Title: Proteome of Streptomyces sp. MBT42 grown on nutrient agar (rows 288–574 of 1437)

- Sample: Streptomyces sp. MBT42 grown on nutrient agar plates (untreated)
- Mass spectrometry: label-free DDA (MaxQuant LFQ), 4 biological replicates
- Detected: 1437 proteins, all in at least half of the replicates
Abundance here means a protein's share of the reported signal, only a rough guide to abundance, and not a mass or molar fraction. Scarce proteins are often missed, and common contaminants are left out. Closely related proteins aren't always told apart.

Prokka_05873 (Putative thiosulfate sulfurtransferase): 0.072%; Prokka_00930 (Bacterial regulatory proteins, tetR family): 0.071%; Prokka_02495 (DivIVA protein): 0.071%; Prokka_03087 (ATP synthase subunit b): 0.071%; Prokka_05441 (Adenosine kinase): 0.07%; Prokka_05997 (Bacterial regulatory proteins, tetR family): 0.07%; Prokka_05790 (FHA domain-containing protein FhaB): 0.07%; Prokka_02044 (L-gulono-1,4-lactone dehydrogenase): 0.069%; Prokka_00826 (CDP-glycerol:poly(glycerophosphate) glycerophosphotransferase): 0.069%.
Prokka_05607 (Tellurium resistance protein TerZ): 0.069%; Prokka_05391 (Zinc carboxypeptidase): 0.069%; Prokka_00944 (HTH-type transcriptional regulator LrpC): 0.069%; Prokka_01512 (serine-protein kinase RsbW): 0.069%; Prokka_00267 (putative peptidyl-prolyl cis-trans isomerase B): 0.068%; Prokka_04353 (Phosphoenolpyruvate carboxylase): 0.068%; Prokka_02592 (hypothetical protein): 0.068%; Prokka_05093 (Quinone oxidoreductase): 0.068%; Prokka_03809 (Putative enoyl-CoA hydratase/isomerase YngF): 0.067%.
Prokka_01253 (PEP-dependent dihydroxyacetone kinase, ADP-binding subunit DhaL): 0.067%; Prokka_03066 (Oligopeptide transport ATP-binding protein AppF): 0.067%; Prokka_01908 (Glutamate--tRNA ligase): 0.067%; Prokka_02607 (Putative acyl-CoA synthetase YngI): 0.066%; Prokka_03499 (putative protein/MSMEI_2713): 0.066%; Prokka_01785 (Homogentisate 1,2-dioxygenase): 0.066%; Prokka_04174 (RNA polymerase sigma factor SigA): 0.065%; Prokka_04838 (Glycogen phosphorylase): 0.065%; Prokka_02103 (hypothetical protein): 0.064%.
Prokka_01903 (Shewanella-like protein phosphatase 2): 0.064%; Prokka_02261 (putative integral membrane protein): 0.064%; Prokka_06495 (Ferredoxin): 0.064%; Prokka_02356 (DNA polymerase III subunit beta): 0.064%; Prokka_05538 (Pyridoxal 5-phosphate synthase subunit PdxS): 0.064%; Prokka_02664 (Glutaryl-CoA dehydrogenase, mitochondrial): 0.064%; Prokka_01175 (Depupylase): 0.063%; Prokka_04484 (Glutamyl-tRNA(Gln) amidotransferase subunit A): 0.063%; Prokka_01320 (L-tyrosine C(3)-methyltransferase): 0.063%.
Prokka_01360 (Acyl-CoA dehydrogenase family member 11): 0.063%; Prokka_06714 (Formate acetyltransferase): 0.063%; PROKKA_00841 (50S ribosomal protein L3): 0.062%; Prokka_03084 (ATP synthase gamma chain): 0.062%; Prokka_02310 (Histidine N-alpha-methyltransferase): 0.062%; Prokka_03063 (Dipeptide transport system permease protein DppB): 0.062%; Prokka_06361 (Glutamine synthetase 1): 0.062%; Prokka_01936 (50S ribosomal protein L32): 0.062%; Prokka_01120 (F420-dependent glucose-6-phosphate dehydrogenase): 0.062%.
Prokka_05055 (Aerobic cobaltochelatase subunit CobN): 0.061%; Prokka_03904 (Adenylosuccinate lyase): 0.061%; Prokka_00409 (NADH-quinone oxidoreductase subunit L): 0.061%; Prokka_01438 (Dehydrogenase/reductase SDR family member 4): 0.061%; Prokka_03326 (Putative phenylalanine aminotransferase): 0.061%; Prokka_02868 (Anthracycline biosynthesis protein DauV): 0.061%; Prokka_02459 (Pentalenic acid synthase): 0.061%; Prokka_01750 (putative protein YbbC): 0.06%; Prokka_04589 (hypothetical protein): 0.06%.
Prokka_01022 (3D-(3,5/4)-trihydroxycyclohexane-1,2-dione hydrolase): 0.06%; Prokka_05118 (Protein RecA): 0.059%; Prokka_05432 (hypothetical protein): 0.059%; Prokka_05735 (Oligoribonuclease): 0.059%; Prokka_05751 (2-methylisoborneol synthase): 0.059%; Prokka_03159 (55.5 kDa and 49.5 kDa sporulation proteins): 0.058%; Prokka_00688 (hypothetical protein): 0.058%; Prokka_05331 (Alpha,alpha-trehalose-phosphate synthase): 0.058%; Prokka_01559 (Methionine--tRNA ligase): 0.057%.
Prokka_02688 (UDP-glucose 4-epimerase): 0.057%; Prokka_01312 (putative acyl-CoA dehydrogenase YngJ): 0.057%; Prokka_00403 (NADH-quinone oxidoreductase subunit F): 0.057%; Prokka_00817 (Nucleoside diphosphate kinase): 0.056%; Prokka_04909 (NAD-dependent malic enzyme): 0.056%; Prokka_05603 (Intracellular protease 1): 0.056%, detected in 3 of 4; Prokka_06579 (Universal stress protein YxiE): 0.056%; Prokka_04329 (Pyruvate dehydrogenase E1 component subunit beta): 0.056%; Prokka_04186 (Threonine--tRNA ligase): 0.055%.
Prokka_04960 (Signal recognition particle protein): 0.055%; Prokka_01267 (hypothetical protein): 0.055%; Prokka_05772 (hypothetical protein): 0.055%; Prokka_00326 (transcription antitermination protein NusG): 0.055%; Prokka_07196 (putative ABC transporter ATP-binding protein YfiL): 0.055%; Prokka_06188 (hypothetical protein): 0.055%; Prokka_05892 (putative proteinc): 0.054%; Prokka_05719 (putative proteinc): 0.054%; Prokka_04086 (Streptogrisin-A): 0.053%, detected in 2 of 4.
Prokka_02791 (TQXA domain protein): 0.053%; Prokka_03752 (putative allantoicase): 0.053%; Prokka_02732 (NADH dehydrogenase-like protein YumB): 0.052%; Prokka_03097 (50S ribosomal protein L31): 0.052%; Prokka_04227 (3-hydroxyacyl-CoA dehydrogenase): 0.052%; Prokka_01929 (50S ribosomal protein L28-1): 0.052%; Prokka_06368 (hypothetical protein): 0.052%; Prokka_01818 (Streptogrisin-B): 0.051%; Prokka_01609 (Glyceraldehyde-3-phosphate dehydrogenase): 0.051%.
Prokka_06662 (Zinc transporter 9): 0.051%; Prokka_04427 (putative zinc protease y4wA): 0.051%; Prokka_01021 (5-deoxy-glucuronate isomerase): 0.051%; Prokka_03282 (hypothetical protein): 0.05%; Prokka_03934 (L-2-hydroxyglutarate oxidase LhgO): 0.05%; Prokka_01150 (Putative coenzyme F420-dependent oxidoreductasec): 0.05%; Prokka_03187 (Putative lipoprotein YfiB): 0.05%; Prokka_06144 (Malonyl CoA-acyl carrier protein transacylase): 0.05%; Prokka_03177 (putative protein YlaK): 0.05%.
Prokka_05702 (Large-conductance mechanosensitive channel): 0.05%; Prokka_01019 (Inosose dehydratase): 0.05%; Prokka_04603 (UDP-glucose 6-dehydrogenase YwqF): 0.049%; Prokka_03994 (Putative metal transport proteinA): 0.049%; Prokka_01713 (Protein GrpE): 0.049%; Prokka_04553 (D-xylose-binding periplasmic protein): 0.049%; Prokka_02605 (putative cytochrome c oxidase subunit 2): 0.049%; Prokka_01391 (Chorismate synthase): 0.049%; Prokka_03257 (Alkaline shock protein 23): 0.049%.
Prokka_07178 (Fructose-1,6-bisphosphatase class 2): 0.049%; Prokka_04653 (Quinoprotein glucose dehydrogenase B): 0.048%; Prokka_01020 (5-dehydro-2-deoxygluconokinase): 0.048%; Prokka_01405 (Carbamoyl-phosphate synthase large chain): 0.048%; Prokka_05112 (Glutamate transport system permease protein GluC): 0.048%; Prokka_05729 (IMP cyclohydrolase): 0.048%; Prokka_01680 (Adenylosuccinate synthetase): 0.048%; PROKKA_00618 (Acetyl-CoA acetyltransferase): 0.048%; Prokka_05334 (Trehalose-phosphate phosphatase): 0.048%.
Prokka_03324 (Glucose 1-dehydrogenase 2): 0.048%; Prokka_03741 (Ribose import binding protein RbsB): 0.047%; Prokka_00780 (Uridylate kinase): 0.047%; Prokka_00420 (Leupeptin-inactivating enzyme 1): 0.047%; Prokka_00812 (Valine--tRNA ligase): 0.047%; Prokka_04532 (hypothetical protein): 0.047%; Prokka_05289 (2-oxoglutarate oxidoreductase subunit KorA): 0.047%; Prokka_01719 (Xanthine phosphoribosyltransferase): 0.047%, detected in 3 of 4; Prokka_06318 (HHIP-like protein 1): 0.046%.
Prokka_03686 (Phosphate import ATP-binding protein PstB): 0.046%; Prokka_05078 (Chromate reductase): 0.046%; Prokka_06851 (Aldehyde dehydrogenase family 2 member B7, mitochondrial): 0.046%; Prokka_03291 (putative proteinc): 0.046%; Prokka_05694 (putative UTP--glucose-1-phosphate uridylyltransferase YngB): 0.046%; Prokka_01521 (DNA topoisomerase 1): 0.046%; Prokka_05166 (hypothetical protein): 0.046%; Prokka_01841 (Cytosolic non-specific dipeptidase): 0.046%; Prokka_03421 (putative oxidoreductasec): 0.046%.
Prokka_00407 (NADH-quinone oxidoreductase subunit J): 0.046%; Prokka_06905 (putative proteinc): 0.045%; Prokka_05172 (Ribonuclease PH): 0.045%; Prokka_00895 (putative adenine-specific methylase MJECS02): 0.045%; Prokka_06715 (putative glutamine-dependent NAD(+) synthetase): 0.045%, detected in 3 of 4; Prokka_02646 (4-hydroxy-tetrahydrodipicolinate synthase 2): 0.045%; Prokka_04327 (Transcriptional regulatory protein DevR (DosR)): 0.045%; Prokka_00896 (EcsC protein family protein): 0.045%; Prokka_03366 (Aspartate-semialdehyde dehydrogenase): 0.045%.
Prokka_00855 (30S ribosomal protein S8): 0.045%; Prokka_03283 (putative ABC transporter ATP-binding protein YlmA): 0.044%; Prokka_03825 (hypothetical protein): 0.044%; Prokka_01356 (putative metal transport system membrane protein): 0.043%, detected in 3 of 4; Prokka_06924 (hypothetical protein): 0.043%; Prokka_06279 (Long-chain-fatty-acid--CoA ligase FadD15): 0.043%; Prokka_01579 (RNA polymerase-binding transcription factor CarD): 0.043%; Prokka_06331 (putative oxidoreductase/MSMEI_1564): 0.043%; Prokka_01304 (Long-chain specific acyl-CoA dehydrogenase, mitochondrial): 0.043%.
Prokka_01387 (Alanine--tRNA ligase): 0.043%; Prokka_06225 (putative protein YciO): 0.043%; Prokka_04765 (Cell wall synthesis protein Wag31): 0.042%; Prokka_05574 (Daunorubicin/doxorubicin resistance ATP-binding protein DrrA): 0.042%; Prokka_04499 (Leucine aminopeptidase 2): 0.042%; Prokka_01706 (Chaperone protein ClpB): 0.042%; Prokka_04511 (hypothetical protein): 0.042%, detected in 3 of 4; Prokka_05070 (Phosphatidylserine decarboxylase beta chain): 0.042%; Prokka_03438 (Putative citrate synthase 2): 0.042%.
Prokka_01393 (3-dehydroquinate synthase): 0.041%; Prokka_07485 (hypothetical protein): 0.041%; Prokka_04707 (NAD-dependent malic enzyme): 0.041%; Prokka_04517 (putative transcriptional regulatory protein pdtaR): 0.041%; Prokka_03520 (Tripeptidyl aminopeptidase): 0.041%; Prokka_01553 (hypothetical protein): 0.041%; Prokka_05655 (Catalase-peroxidase 1): 0.041%; Prokka_03753 (Allantoinase): 0.041%; Prokka_03563 (Phenylalanine--tRNA ligase beta subunit): 0.04%.
Prokka_04646 (D-3-phosphoglycerate dehydrogenase): 0.04%; Prokka_02493 (ABC-type transport system involved in multi-copper enzyme maturation, permease component): 0.04%, detected in 3 of 4; Prokka_03216 (Tryptophan--tRNA ligase 1): 0.04%; Prokka_03963 (3-hydroxyacyl-CoA dehydrogenase): 0.04%; Prokka_06620 (Prestalk A differentiation protein A): 0.04%; Prokka_03405 (putative transcriptional regulator YjhU): 0.04%; Prokka_05048 (Glyoxylate reductase): 0.04%; Prokka_03371 (Hydrogen cyanide synthase subunit HcnC): 0.04%; Prokka_04706 (Helicase IV): 0.039%.
Prokka_02624 (8-oxoguanine deaminase): 0.039%; Prokka_05290 (2-oxoglutarate oxidoreductase subunit KorB): 0.039%; Prokka_00879 (Glutamine--fructose-6-phosphate aminotransferase [isomerizing]): 0.039%; Prokka_04772 (UDP-N-acetylglucosamine--N-acetylmuramyl- (pentapeptide) pyrophosphoryl-undecaprenol N-acetylglucosamine transferase): 0.039%; Prokka_01583 (putative tRNA/rRNA methyltransferase): 0.039%, detected in 3 of 4; Prokka_02360 (DNA gyrase subunit B): 0.039%; Prokka_00441 (Extracellular metalloprotease): 0.039%; Prokka_05732 (Methenyltetrahydrofolate cyclohydrolase): 0.039%; Prokka_05944 (Hybrid signal transduction histidine kinase J): 0.038%.
Prokka_00925 (Glucose-specific phosphotransferase enzyme IIA component): 0.038%; Prokka_01355 (Sulfate/thiosulfate import ATP-binding protein CysA): 0.038%; Prokka_03621 (Proline--tRNA ligase): 0.038%; Prokka_06850 (Putative aldehyde dehydrogenase DhaS): 0.038%; PROKKA_00723 (3-hydroxyisobutyryl-CoA hydrolase, mitochondrial): 0.038%; Prokka_06319 (HYR domain protein): 0.038%; Prokka_00962 (hypothetical protein): 0.038%; Prokka_01538 (putative M18 family aminopeptidase 2): 0.038%; PROKKA_00724 (Isobutyryl-CoA dehydrogenase, mitochondrial): 0.038%.
Prokka_04501 (hypothetical protein): 0.037%, detected in 2 of 4; Prokka_05403 (Transcriptional regulatory protein AfsQ1): 0.037%; Prokka_03782 (D-alanyl-D-alanine carboxypeptidase): 0.037%; Prokka_07274 (O-methyltransferase MdmC): 0.037%; Prokka_03510 (putative phosphatase): 0.037%; Prokka_05874 (hypothetical protein): 0.037%; Prokka_03815 (Nicotinate-nucleotide pyrophosphorylase [carboxylating]): 0.037%; Prokka_05162 (putative ABC transporter substrate-binding lipoprotein YvrC): 0.037%; Prokka_03099 (type III secretion system ATPase): 0.037%.
Prokka_04053 (Sporulation transcription regulator WhiA): 0.037%; Prokka_01639 (Fatty-acid O-methyltransferase): 0.036%; Prokka_05674 (Dihydrolipoyllysine-residue acetyltransferase component of pyruvate dehydrogenase complex): 0.036%; Prokka_03884 (D-xylose-binding periplasmic protein): 0.036%; Prokka_06108 (Acetyltransferase (GNAT) family protein): 0.036%; Prokka_03160 (Fumarate hydratase class I, anaerobic): 0.036%; Prokka_03799 (Biotin carboxyl carrier protein): 0.036%; Prokka_03049 (putative acetyltransferase): 0.035%; Prokka_02035 (putative ATPase): 0.035%.
Prokka_01587 (sn-glycerol-3-phosphate import ATP-binding protein UgpC): 0.035%; Prokka_06298 (Peptidase inhibitor I78 family protein): 0.035%; Prokka_01514 (hypothetical protein): 0.035%; Prokka_03089 (ATP synthase subunit a): 0.035%; Prokka_06595 (Phosphomannomutase): 0.035%; Prokka_05518 (Phosphoribosyl isomerase A): 0.035%; Prokka_01756 (putative enoyl-CoA hydratase 1): 0.035%; Prokka_02683 (Ribonuclease E): 0.035%; Prokka_03539 (UDP-glucuronic acid oxidase, UDP-4-keto-hexauronic acid decarboxylating): 0.034%.
Prokka_05211 (Methylmalonyl-CoA mutase small subunit): 0.034%; Prokka_00875 (Phosphoglucosamine mutase): 0.034%; Prokka_03102 (Homoserine dehydrogenase): 0.034%; Prokka_00424 (Zinc uptake system ATP-binding protein ZurA): 0.034%; Prokka_05439 (hypothetical protein): 0.034%; Prokka_01874 (alanine racemase): 0.034%; Prokka_06057 (hypothetical protein): 0.034%; Prokka_05801 (Maltotriose-binding protein): 0.034%; Prokka_00808 (ATP-dependent Clp protease proteolytic subunit 4): 0.034%.
Prokka_00905 (hypothetical protein): 0.034%; Prokka_03615 (transcription elongation factor NusA): 0.034%; Prokka_02361 (DNA gyrase subunit A): 0.034%; Prokka_05397 (Iron uptake system component EfeO): 0.033%; Prokka_04520 (oxidative stress defense protein): 0.033%; Prokka_07311 (Indole-3-glycerol phosphate synthase 1): 0.033%; Prokka_07563 (1-aminocyclopropane-1-carboxylate deaminase): 0.033%; Prokka_06704 (Xylose isomerase): 0.033%; Prokka_00454 (PhoH-like protein): 0.033%.
Prokka_00827 (Exopolysaccharide phosphotransferase): 0.033%; Prokka_01479 (putative protein YqeY): 0.033%; Prokka_03188 (hypothetical protein): 0.033%, detected in 3 of 4; Prokka_00998 (Prolyl tri/tetrapeptidyl aminopeptidase): 0.033%; Prokka_04539 (Deoxyguanosinetriphosphate triphosphohydrolase-like protein): 0.033%; Prokka_06132 (hypothetical protein): 0.033%; Prokka_03743 (putative oxidoreductase YrbE): 0.033%; Prokka_03827 (HTH-type transcriptional regulator AcrR): 0.033%, detected in 3 of 4; Prokka_01705 (hypothetical protein): 0.033%.
Prokka_06145 (3-oxoacyl-[acyl-carrier-protein] synthase 3 protein 1): 0.033%; Prokka_00903 (von Willebrand factor type A domain protein): 0.032%; Prokka_04486 (Aspartyl/glutamyl-tRNA(Asn/Gln) amidotransferase subunit B): 0.032%; Prokka_04481 (Regulatory protein AfsR): 0.032%, detected in 3 of 4; Prokka_01716 (putative protein FadF): 0.032%; Prokka_04057 (Triosephosphate isomerase): 0.032%; Prokka_03277 (Sporulation-control protein spo0M): 0.032%, detected in 3 of 4; Prokka_01273 (putative hydrolase): 0.032%; Prokka_04357 (Ribose-phosphate pyrophosphokinase): 0.032%.
Prokka_01184 (Protein PafB): 0.032%; Prokka_02247 (ECF RNA polymerase sigma factor SigG): 0.032%; Prokka_05057 (Polyketide cyclase / dehydrase and lipid transport): 0.031%; Prokka_01855 (Low specificity L-threonine aldolase): 0.031%; Prokka_05251 (Asparagine synthetase [glutamine-hydrolyzing] 1): 0.031%; Prokka_03692 (Polyphosphate kinase): 0.031%; Prokka_04648 (Acetolactate synthase small subunit): 0.031%; Prokka_03166 (putative proteinc): 0.031%; Prokka_03442 (Iron-dependent repressor IdeR): 0.031%.
Prokka_00695 (hypothetical protein): 0.031%; Prokka_05351 (Electron transfer flavoprotein subunit alpha): 0.03%; Prokka_02940 (Cyclic pyranopterin monophosphate synthase 1): 0.03%; Prokka_06427 (Periplasmic dipeptide transport protein): 0.03%; Prokka_03744 (Cytochrome P450 monooxygenase PikC): 0.03%; Prokka_00316 ((3R)-hydroxyacyl-ACP dehydratase subunit HadA): 0.03%; Prokka_03376 (Aldehyde dehydrogenase, thermostable): 0.03%; Prokka_01262 (Putative epoxidase LasC): 0.03%; Prokka_06496 (LL-diaminopimelate aminotransferase): 0.03%.
Prokka_04458 (putative hemoglobin and hemoglobin-haptoglobin-binding protein 3): 0.03%; Prokka_02272 (hypothetical protein): 0.03%; Prokka_03334 (F420-dependent glucose-6-phosphate dehydrogenase): 0.029%; Prokka_04655 (Acyl-CoA dehydrogenase): 0.029%, detected in 3 of 4; Prokka_07235 (Ureidoglycolate lyase): 0.029%; Prokka_05534 (Leucine--tRNA ligase): 0.029%; Prokka_06098 (NAD(P)H dehydrogenase (quinone)): 0.029%; Prokka_01622 (Putative F420H(2)-dependent quinone reductase): 0.029%.